## Staphylococcus aureus hutU, Urocanate hydratase

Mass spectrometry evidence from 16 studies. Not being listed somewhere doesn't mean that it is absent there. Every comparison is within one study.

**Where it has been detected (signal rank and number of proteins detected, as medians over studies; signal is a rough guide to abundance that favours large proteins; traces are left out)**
- cultured cells [#280 of 1400 (10 studies, middle half 200 to 510)]

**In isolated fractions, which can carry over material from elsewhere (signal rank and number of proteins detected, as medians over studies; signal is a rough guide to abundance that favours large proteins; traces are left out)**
- cultured cells, culture medium [#120 of 650 (2 studies, 71 to 160)]
- cultured cells, cytoplasm [#160 of 730 (1 study)]
- cultured cells, cell surface [#200 of 750 (1 study)]

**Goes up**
- monensin-resistant mutant 3 vs susceptible parent strain — Staphylococcus aureus USA300 JE2 strains grown in Mueller-Hinton broth — 1.9× (n=2)
- monensin-resistant mutant 4 vs susceptible parent strain — Staphylococcus aureus USA300 JE2 strains grown in Mueller-Hinton broth — 1.7× (n=2)
- 6 h vs 3 h of growth — cells of Staphylococcus aureus USA300 LAC grown in TSB — 50× (n=4)
- 16 h vs 3 h of growth — cells of Staphylococcus aureus USA300 LAC grown in TSB — 84× (n=4)
- 16 h vs 3 h of growth — secreted proteins from Staphylococcus aureus USA300 LAC cultures grown in TSB — 2.5× (n=4)
- growth in milk vs growth on bovine serum — Staphylococcus aureus JE2 (MRSA) cultures grown on agar — 2.2× (n=5)

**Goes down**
- crizotinib (0.5x MIC, 2 h) vs untreated — S. aureus Newman cultured in TSB — 3.8× (n=3)
- monensin-resistant mutant 2 vs susceptible parent strain — Staphylococcus aureus USA300 JE2 strains grown in Mueller-Hinton broth — 1.3× (n=2)
- 500 µM 2,2-dipyridyl (6 h) vs untreated — Staphylococcus aureus USA300 LAC wild-type cells grown in TSB — 26× (n=3)
- 6 µM L15 (5 h) vs DMSO — Staphylococcus aureus USA300 Lac (JE2) cells — 2× (n=4)
- cefazolin (16 µg/mL) vs untreated — Staphylococcus aureus USA300 JE2 cultures in BHI broth — 1.6× (n=3)
- growth on bovine serum vs growth on BHI — Staphylococcus aureus JE2 (MRSA) cultures grown on agar — 8.8× (n=5)
- growth in milk vs growth on BHI — Staphylococcus aureus JE2 (MRSA) cultures grown on agar — 4.3× (n=5)